Free fatty acids in peripheral serum of healthy adult human living liver donors

Peripheral venous blood was drawn during surgery from healthy adults donating part of their liver for transplantation. These donors served as normal controls in a study of primary sclerosing cholangitis, a chronic disease that scars the bile ducts. The serum was analysed with a targeted panel of non-esterified (free) fatty acids, which circulate bound to albumin and come mainly from lipolysis in adipose tissue.

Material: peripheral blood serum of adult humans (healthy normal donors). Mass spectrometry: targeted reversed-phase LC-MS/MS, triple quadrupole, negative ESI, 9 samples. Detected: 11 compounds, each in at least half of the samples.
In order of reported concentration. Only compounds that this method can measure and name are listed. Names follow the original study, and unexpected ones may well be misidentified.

Oleic acid
Palmitic acid
Linoleic acid
Stearic acid
Palmitoleic acid
Linolenic acid
Myristic acid
Elaidic acid
Arachidonic acid
DHA
EPA

Oleic, palmitic and linoleic acids lead the panel, followed by stearic acid, much as expected for fatty acids released from adipose triglyceride stores. The long-chain omega-3 acids DHA and EPA rank lowest, and the trans isomer elaidic acid is present at low levels. The samples were taken intraoperatively from anaesthetised donors, and surgical stress, and any preoperative fasting, can raise free fatty acid levels relative to an ordinary outpatient draw.